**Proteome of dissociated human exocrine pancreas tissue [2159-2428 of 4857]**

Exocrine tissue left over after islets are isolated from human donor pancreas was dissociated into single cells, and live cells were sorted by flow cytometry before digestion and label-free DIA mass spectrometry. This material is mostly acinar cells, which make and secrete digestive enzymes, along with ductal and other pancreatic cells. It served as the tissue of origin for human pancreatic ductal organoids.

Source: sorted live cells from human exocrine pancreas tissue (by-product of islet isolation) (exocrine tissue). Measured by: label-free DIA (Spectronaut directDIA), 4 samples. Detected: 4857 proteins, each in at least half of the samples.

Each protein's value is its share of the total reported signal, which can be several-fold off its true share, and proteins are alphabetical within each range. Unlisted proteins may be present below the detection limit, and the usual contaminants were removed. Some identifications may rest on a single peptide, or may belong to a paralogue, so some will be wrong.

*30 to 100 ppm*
- ABRACL, Costars family protein ABRACL [Q9P1F3]
- ABRAXAS2, BRISC complex subunit Abraxas 2 [Q15018]
- ACOX1, Peroxisomal acyl-coenzyme A oxidase 1 [Q15067]
- ACSF3, Malonate--CoA ligase ACSF3, mitochondrial [Q4G176]
- ACTL6A, Actin-like protein 6A [O96019]
- ADH1B, All-trans-retinol dehydrogenase [NAD(+)] ADH1B [P00325]
- ADH6, Alcohol dehydrogenase 6 [P28332]
- AFTPH, Aftiphilin [Q6ULP2]
- AGPAT1, 1-acyl-sn-glycerol-3-phosphate acyltransferase alpha [Q99943]
- AHCYL1, S-adenosylhomocysteine hydrolase-like protein 1 [O43865]
- AIF1, Allograft inflammatory factor 1 [P55008]
- ALG1, Chitobiosyldiphosphodolichol beta-mannosyltransferase [Q9BT22]
- ARAP1, Arf-GAP with Rho-GAP domain, ANK repeat and PH domain-containing protein 1 [Q96P48]
- ARF5, ADP-ribosylation factor 5 [P84085]
- ARFGAP1, ADP-ribosylation factor GTPase-activating protein 1 [Q8N6T3]
- ARMC10, Armadillo repeat-containing protein 10 [Q8N2F6]
- ASPSCR1, Tether containing UBX domain for GLUT4 [Q9BZE9]
- ATAD3B, ATPase family AAA domain-containing protein 3B [Q5T9A4]
- ATXN3, Ataxin-3 [P54252]
- BAZ1B, Tyrosine-protein kinase BAZ1B [Q9UIG0]
- BET1L, BET1-like protein [Q9NYM9]
- BIN3, Bridging integrator 3 [Q9NQY0]
- BROX, BRO1 domain-containing protein BROX [Q5VW32]
- BSPRY, B box and SPRY domain-containing protein [Q5W0U4]
- BTF3, Transcription factor BTF3 [P20290]
- CACYBP, Calcyclin-binding protein [Q9HB71]
- CALD1, Caldesmon [Q05682]
- CARHSP1, Calcium-regulated heat-stable protein 1 [Q9Y2V2]
- CASP3, Caspase-3 [P42574]
- CASP7, Caspase-7 [P55210]
- CAV2, Caveolin-2 [P51636]
- CBX5, Chromobox protein homolog 5 [P45973]
- CC2D1A, Coiled-coil and C2 domain-containing protein 1A [Q6P1N0]
- CCDC124, Coiled-coil domain-containing protein 124 [Q96CT7]
- CCDC6, Coiled-coil domain-containing protein 6 [Q16204]
- CD2BP2, CD2 antigen cytoplasmic tail-binding protein 2 [O95400]
- CDC42EP1, Cdc42 effector protein 1 [Q00587]
- CDKAL1, Threonylcarbamoyladenosine tRNA methylthiotransferase [Q5VV42]
- CHCHD6, MICOS complex subunit MIC25 [Q9BRQ6]
- CHD4, Chromodomain-helicase-DNA-binding protein 4 [Q14839]
- CHERP, Calcium homeostasis endoplasmic reticulum protein [Q8IWX8]
- CHMP6, Charged multivesicular body protein 6 [Q96FZ7]
- CLMN, Calmin [Q96JQ2]
- CMC1, COX assembly mitochondrial protein homolog [Q7Z7K0]
- COG1, Conserved oligomeric Golgi complex subunit 1 [Q8WTW3]
- COG4, Conserved oligomeric Golgi complex subunit 4 [Q9H9E3]
- COLGALT1, Procollagen galactosyltransferase 1 [Q8NBJ5]
- COX20, Cytochrome c oxidase assembly protein COX20, mitochondrial [Q5RI15]
- CP, Ceruloplasmin [P00450]
- CRK, Adapter molecule crk [P46108]
- CRKL, Crk-like protein [P46109]
- CRYZL1, Quinone oxidoreductase-like protein 1 [O95825]
- CTBS, Di-N-acetylchitobiase [Q01459]
- CTPS2, CTP synthase 2 [Q9NRF8]
- CTRB2, Chymotrypsinogen B2 [Q6GPI1]
- DCTN4, Dynactin subunit 4 [Q9UJW0]
- DDI2, Protein DDI1 homolog 2 [Q5TDH0]
- DERL1, Derlin-1 [Q9BUN8]
- DHX36, ATP-dependent DNA/RNA helicase DHX36 [Q9H2U1]
- DNAJA1, DnaJ homolog subfamily A member 1 [P31689]
- DNAJB1, DnaJ homolog subfamily B member 1 [P25685]
- DRG2, Developmentally-regulated GTP-binding protein 2 [P55039]
- DYSF, Dysferlin [O75923]
- EBNA1BP2, Probable rRNA-processing protein EBP2 [Q99848]
- EEF1A2, Elongation factor 1-alpha 2 [Q05639]
- EEFSEC, Selenocysteine-specific elongation factor [P57772]
- EHD2, EH domain-containing protein 2 [Q9NZN4]
- EIF2B2, Translation initiation factor eIF2B subunit beta [P49770]
- EIF2D, Eukaryotic translation initiation factor 2D [P41214]
- EIF3K, Eukaryotic translation initiation factor 3 subunit K [Q9UBQ5]
- EMC3, ER membrane protein complex subunit 3 [Q9P0I2]
- EMC7, Endoplasmic reticulum membrane protein complex subunit 7 [Q9NPA0]
- ENDOD1, Endonuclease domain-containing 1 protein [O94919]
- ENPP4, Bis(5'-adenosyl)-triphosphatase ENPP4 [Q9Y6X5]
- ERICH5, Glutamate-rich protein 5 [Q6P6B1]
- ERMP1, Endoplasmic reticulum metallopeptidase 1 [Q7Z2K6]
- EXOSC10, Exosome complex component 10 [Q01780]
- FAHD2A, Oxaloacetate tautomerase FAHD2A, mitochondrial [Q96GK7]
- FAM114A2, Protein FAM114A2 [Q9NRY5]
- FARP1, FERM, ARHGEF and pleckstrin domain-containing protein 1 [Q9Y4F1]
- FBLIM1, Filamin-binding LIM protein 1 [Q8WUP2]
- FDX1, Adrenodoxin, mitochondrial [P10109]
- FKBP9, Peptidyl-prolyl cis-trans isomerase FKBP9 [O95302]
- GALNT1, Polypeptide N-acetylgalactosaminyltransferase 1 [Q10472]
- GDE1, Glycerophosphodiester phosphodiesterase 1 [Q9NZC3]
- GHITM, Growth hormone-inducible transmembrane protein [Q9H3K2]
- GIGYF2, GRB10-interacting GYF protein 2 [Q6Y7W6]
- GLB1, Beta-galactosidase [P16278]
- GLG1, Golgi apparatus protein 1 [Q92896]
- GPR108, Protein GPR108 [Q9NPR9]
- GPX4, Phospholipid hydroperoxide glutathione peroxidase GPX4 [P36969]
- GRPEL1, GrpE protein homolog 1, mitochondrial [Q9HAV7]
- GSDMD, Gasdermin-D [P57764]
- GUK1, Guanylate kinase [Q16774]
- GUSB, Beta-glucuronidase [P08236]
- HBS1L, HBS1-like protein [Q9Y450]
- HDHD5, Haloacid dehalogenase-like hydrolase domain-containing 5 [Q9BXW7]
- HEXA, Beta-hexosaminidase subunit alpha [P06865]
- HIP1R, Huntingtin-interacting protein 1-related protein [O75146]
- HS2ST1, Heparan sulfate 2-O-sulfotransferase 1 [Q7LGA3]
- HUWE1, E3 ubiquitin-protein ligase HUWE1 [Q7Z6Z7]
- IGF2BP3, Insulin-like growth factor 2 mRNA-binding protein 3 [O00425]
- IMPDH1, Inosine-5'-monophosphate dehydrogenase 1 [P20839]
- INTS13, Integrator complex subunit 13 [Q9NVM9]
- INTS3, Integrator complex subunit 3 [Q68E01]
- IPO4, Importin-4 [Q8TEX9]
- IRAK4, Interleukin-1 receptor-associated kinase 4 [Q9NWZ3]
- ISCA2, Iron-sulfur cluster assembly 2 homolog, mitochondrial [Q86U28]
- ISOC2, Isochorismatase domain-containing protein 2 [Q96AB3]
- ITGB2, Integrin beta-2 [P05107]
- ITPRID2, Protein ITPRID2 [P28290]
- JAGN1, Protein jagunal homolog 1 [Q8N5M9]
- KIAA0319L, Dyslexia-associated protein KIAA0319-like protein [Q8IZA0]
- LAS1L, Ribosomal biogenesis protein LAS1L [Q9Y4W2]
- LDHD, Probable D-lactate dehydrogenase, mitochondrial [Q86WU2]
- LEMD3, Inner nuclear membrane protein Man1 [Q9Y2U8]
- LGALS3BP, Galectin-3-binding protein [Q08380]
- LIG3, DNA ligase 3 [P49916]
- LMBRD2, G-protein coupled receptor-associated protein LMBRD2 [Q68DH5]
- LMO7, LIM domain only protein 7 [Q8WWI1]
- LNPK, Endoplasmic reticulum junction formation protein lunapark [Q9C0E8]
- LPCAT1, Lysophosphatidylcholine acyltransferase 1 [Q8NF37]
- LRRC40, Leucine-rich repeat-containing protein 40 [Q9H9A6]
- LRRFIP2, Leucine-rich repeat flightless-interacting protein 2 [Q9Y608]
- MAIP1, m-AAA protease-interacting protein 1, mitochondrial [Q8WWC4]
- MAP1S, Microtubule-associated protein 1S [Q66K74]
- MCM3, DNA replication licensing factor MCM3 [P25205]
- MGAT4B, Alpha-1,3-mannosyl-glycoprotein 4-beta-N-acetylglucosaminyltransferase B [Q9UQ53]
- MIPEP, Mitochondrial intermediate peptidase [Q99797]
- MRI1, Methylthioribose-1-phosphate isomerase [Q9BV20]
- MRPL19, Large ribosomal subunit protein bL19m [P49406]
- MRPL23, Large ribosomal subunit protein uL23m [Q16540]
- MRPL39, Large ribosomal subunit protein mL39 [Q9NYK5]
- MRPS2, Small ribosomal subunit protein uS2m [Q9Y399]
- MRPS5, Small ribosomal subunit protein uS5m [P82675]
- MT-ND4, NADH-ubiquinone oxidoreductase chain 4 [P03905]
- MTHFD2, Bifunctional methylenetetrahydrofolate dehydrogenase/cyclohydrolase, mitochondrial [P13995]
- MTX2, Metaxin-2 [O75431]
- MYBBP1A, Myb-binding protein 1A [Q9BQG0]
- NAA16, N-alpha-acetyltransferase 16, NatA auxiliary subunit [Q6N069]
- NARS2, Asparaginyl-tRNA synthetase [Q96I59]
- NAT10, RNA cytidine acetyltransferase [Q9H0A0]
- NBAS, NBAS subunit of NRZ tethering complex [A2RRP1]
- NCKAP1, Nck-associated protein 1 [Q9Y2A7]
- NDUFAF4, NADH dehydrogenase [ubiquinone] 1 alpha subcomplex assembly factor 4 [Q9P032]
- NDUFC2, NADH dehydrogenase [ubiquinone] 1 subunit C2 [O95298]
- NECAP2, Adaptin ear-binding coat-associated protein 2 [Q9NVZ3]
- NELFA, Negative elongation factor A [Q9H3P2]
- NELFB, Negative elongation factor B [Q8WX92]
- NID1, Nidogen-1 [P14543]
- NME2P1, Putative nucleoside diphosphate kinase [O60361]
- NSDHL, Sterol-4-alpha-carboxylate 3-dehydrogenase, decarboxylating [Q15738]
- NUBP2, Cytosolic Fe-S cluster assembly factor NUBP2 [Q9Y5Y2]
- NUDT19, Acyl-coenzyme A diphosphatase NUDT19 [A8MXV4]
- NUDT9, ADP-ribose pyrophosphatase, mitochondrial [Q9BW91]
- NUP153, Nuclear pore complex protein Nup153 [P49790]
- NUP210, Nuclear pore membrane glycoprotein 210 [Q8TEM1]
- OBSCN, Obscurin [Q5VST9]
- ODR4, Protein odr-4 homolog [Q5SWX8]
- OS9, Protein OS-9 [Q13438]
- OXA1L, Mitochondrial inner membrane protein OXA1L [Q15070]
- PDE12, 2',5'-phosphodiesterase 12 [Q6L8Q7]
- PHYH, Phytanoyl-CoA dioxygenase, peroxisomal [O14832]
- PIN1, Peptidyl-prolyl cis-trans isomerase NIMA-interacting 1 [Q13526]
- PIP4K2C, Phosphatidylinositol 5-phosphate 4-kinase type-2 gamma [Q8TBX8]
- PLAA, Phospholipase A-2-activating protein [Q9Y263]
- POLR2B, DNA-directed RNA polymerase II subunit RPB2 [P30876]
- PPM1A, Protein phosphatase 1A [P35813]
- PPP1R11, E3 ubiquitin-protein ligase PPP1R11 [O60927]
- PPP2R5E, Serine/threonine-protein phosphatase 2A 56 kDa regulatory subunit epsilon isoform [Q16537]
- PPP4C, Serine/threonine-protein phosphatase 4 catalytic subunit [P60510]
- PPP5C, Serine/threonine-protein phosphatase 5 [P53041]
- PRPF38A, Pre-mRNA-splicing factor 38A [Q8NAV1]
- PRPSAP1, Phosphoribosyl pyrophosphate synthase-associated protein 1 [Q14558]
- PRRC2C, Protein PRRC2C [Q9Y520]
- PSMA6, Proteasome subunit alpha type-6 [P60900]
- PSMB5, Proteasome subunit beta type-5 [P28074]
- PSMC1, 26S proteasome regulatory subunit 4 [P62191]
- PSMD10, 26S proteasome non-ATPase regulatory subunit 10 [O75832]
- PTBP3, Polypyrimidine tract-binding protein 3 [O95758]
- PTGES2, Prostaglandin E synthase 2 [Q9H7Z7]
- PTGR2, Prostaglandin reductase 2 [Q8N8N7]
- PTMS, Parathymosin [P20962]
- PTPN11, Tyrosine-protein phosphatase non-receptor type 11 [Q06124]
- PTRH2, Peptidyl-tRNA hydrolase 2, mitochondrial [Q9Y3E5]
- QPCTL, Glutaminyl-peptide cyclotransferase-like protein [Q9NXS2]
- RAB4A, Ras-related protein Rab-4A [P20338]
- RBBP9, Serine hydrolase RBBP9 [O75884]
- RBM17, Splicing factor 45 [Q96I25]
- RBM47, RNA-binding protein 47 [A0AV96]
- RCHY1, RING finger and CHY zinc finger domain-containing protein 1 [Q96PM5]
- RDH14, Retinol dehydrogenase 14 [Q9HBH5]
- RFC2, Replication factor C subunit 2 [P35250]
- RFC4, Replication factor C subunit 4 [P35249]
- RPL26, Large ribosomal subunit protein uL24 [P61254]
- RPS26, Small ribosomal subunit protein eS26 [P62854]
- RPS4Y1, Small ribosomal subunit protein eS4, Y isoform 1 [P22090]
- RRAS, Ras-related protein R-Ras [P10301]
- RWDD4, RWD domain-containing protein 4 [Q6NW29]
- SART1, U4/U6.U5 tri-snRNP-associated protein 1 [O43290]
- SART3, Spliceosome associated factor 3, U4/U6 recycling protein [Q15020]
- SBDS, Ribosome maturation protein SBDS [Q9Y3A5]
- SCAMP1, Secretory carrier-associated membrane protein 1 [O15126]
- SCAMP3, Secretory carrier-associated membrane protein 3 [O14828]
- SCYL1, N-terminal kinase-like protein [Q96KG9]
- SDF4, 45 kDa calcium-binding protein [Q9BRK5]
- SEH1L, Nucleoporin SEH1 [Q96EE3]
- SEPTIN10, Septin-10 [Q9P0V9]
- SF1, Splicing factor 1 [Q15637]
- SLAIN2, SLAIN motif-containing protein 2 [Q9P270]
- SLC25A15, Mitochondrial ornithine transporter 1 [Q9Y619]
- SLC38A5, Sodium-coupled neutral amino acid transporter 5 [Q8WUX1]
- SLC39A14, Metal cation symporter ZIP14 [Q15043]
- SMARCA5, SWI/SNF-related matrix-associated actin-dependent regulator of chromatin subfamily A member 5 [O60264]
- SMPDL3A, Cyclic GMP-AMP phosphodiesterase SMPDL3A [Q92484]
- SNAP29, Synaptosomal-associated protein 29 [O95721]
- SNF8, Vacuolar-sorting protein SNF8 [Q96H20]
- SNRPB2, U2 small nuclear ribonucleoprotein B'' [P08579]
- SNW1, SNW domain-containing protein 1 [Q13573]
- SNX18, Sorting nexin-18 [Q96RF0]
- SNX27, Sorting nexin-27 [Q96L92]
- SNX6, Sorting nexin-6 [Q9UNH7]
- SRC, Proto-oncogene tyrosine-protein kinase Src [P12931]
- SRRM1, Serine/arginine repetitive matrix protein 1 [Q8IYB3]
- ST14, Suppressor of tumorigenicity 14 protein [Q9Y5Y6]
- STEAP3, Metalloreductase STEAP3 [Q658P3]
- STK24, Serine/threonine-protein kinase 24 [Q9Y6E0]
- STXBP6, Syntaxin-binding protein 6 [Q8NFX7]
- TACC1, Transforming acidic coiled-coil-containing protein 1 [O75410]
- TAF15, TATA-binding protein-associated factor 2N [Q92804]
- TBC1D9B, TBC1 domain family member 9B [Q66K14]
- TEX264, Testis-expressed protein 264 [Q9Y6I9]
- TGM2, Protein-glutamine gamma-glutamyltransferase 2 [P21980]
- THOC6, THO complex subunit 6 [Q86W42]
- TIAL1, Nucleolysin TIAR [Q01085]
- TIMM13, Mitochondrial import inner membrane translocase subunit Tim13 [Q9Y5L4]
- TIMM50, Mitochondrial import inner membrane translocase subunit TIM50 [Q3ZCQ8]
- TM9SF3, Transmembrane 9 superfamily member 3 [Q9HD45]
- TMC4, Voltage-gated chloride channel TMC4 [Q7Z404]
- TMED1, Transmembrane emp24 domain-containing protein 1 [Q13445]
- TMEM163, Transmembrane protein 163 [Q8TC26]
- TMEM30B, Cell cycle control protein 50B [Q3MIR4]
- TMX4, Thioredoxin-related transmembrane protein 4 [Q9H1E5]
- TOM1L1, TOM1-like protein 1 [O75674]
- TP53I3, Quinone oxidoreductase PIG3 [Q53FA7]
- TPP1, Tripeptidyl-peptidase 1 [O14773]
- TPRKB, EKC/KEOPS complex subunit TPRKB [Q9Y3C4]
- TRAPPC4, Trafficking protein particle complex subunit 4 [Q9Y296]
- TRIP4, Activating signal cointegrator 1 [Q15650]
- TSFM, Elongation factor Ts, mitochondrial [P43897]
- TSNAX, Translin-associated protein X [Q99598]
- U2SURP, U2 snRNP-associated SURP motif-containing protein [O15042]
- UACA, Uveal autoantigen with coiled-coil domains and ankyrin repeats [Q9BZF9]
- UBE2H, Ubiquitin-conjugating enzyme E2 H [P62256]
- UBLCP1, Ubiquitin-like domain-containing CTD phosphatase 1 [Q8WVY7]
- UMPS, Uridine 5'-monophosphate synthase [P11172]
- UQCRH, Cytochrome b-c1 complex subunit 6, mitochondrial [P07919]
- VAC14, Protein VAC14 homolog [Q08AM6]
- VPS13C, Intermembrane lipid transfer protein VPS13C [Q709C8]
- VWA8, von Willebrand factor A domain-containing protein 8 [A3KMH1]
- WASF1, Actin-binding protein WASF1 [Q92558]
- WBP11, WW domain-binding protein 11 [Q9Y2W2]
- WDR43, WD repeat-containing protein 43 [Q15061]
- WDR82, WD repeat-containing protein 82 [Q6UXN9]
- WRNIP1, ATPase WRNIP1 [Q96S55]
- XPO4, Exportin-4 [Q9C0E2]
- YARS2, Tyrosine--tRNA ligase, mitochondrial [Q9Y2Z4]
- YIPF3, Protein YIPF3 [Q9GZM5]
- ZC3H18, Zinc finger CCCH domain-containing protein 18 [Q86VM9]
- ZNF512, Zinc finger protein 512 [Q96ME7]